## Ser-Asp

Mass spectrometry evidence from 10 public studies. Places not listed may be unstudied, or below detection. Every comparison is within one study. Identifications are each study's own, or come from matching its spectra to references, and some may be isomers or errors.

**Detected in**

infected red blood cells (Plasmodium falciparum with Homo sapiens) — 4 studies
cecal contents (Mus musculus) — 2 studies
jejunum lumen (Homo sapiens) — 1 study
stress erythroid progenitors (Mus musculus) — 1 study
cecal contents (Mus musculus with Eggerthella lenta) — 1 study
large intestine contents (Mus musculus with Eggerthella lenta) — 1 study
small intestine contents (Mus musculus) — 1 study
small intestine contents (Mus musculus with Eggerthella lenta) — 1 study
infected red blood cells (Plasmodium falciparum) — 1 study
small intestine lumen (microbial community with Homo sapiens) — 1 study
stool (microbial community with Homo sapiens) — 1 study

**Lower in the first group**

MLN0128 (10x IC50, 2.5 h) vs untreated [MACS-purified trophozoite-stage Plasmodium falciparum 3D7-infected human red blood cells]: 2.2× (n=3)
halofuginone (10x IC50, 2.5 h) vs no drug [purified 3D7 Plasmodium falciparum-infected human red blood cells]: 2.2× (n=3)
MMV1081413 (10x IC50, 2.5 h) vs no drug [purified 3D7 Plasmodium falciparum-infected human red blood cells]: 2.3× (n=3)
MMV1578884 (10x IC50, 2.5 h) vs no drug [purified 3D7 Plasmodium falciparum-infected human red blood cells]: 1.6× (n=3)
TCMDC-124553 (10x IC50, 2.5 h) vs no drug [purified 3D7 Plasmodium falciparum-infected human red blood cells]: 1.9× (n=3)
AZD0156 (10x IC50, 2.5 h) vs no drug [magnetically purified Plasmodium falciparum 3D7-infected red blood cells]: 1.7× (n=3)
ZY19489 (10x IC50, 2.5 h) vs no drug [MACS-purified trophozoite-stage Plasmodium falciparum Dd2 infected red blood cells]: 3.5× (n=3)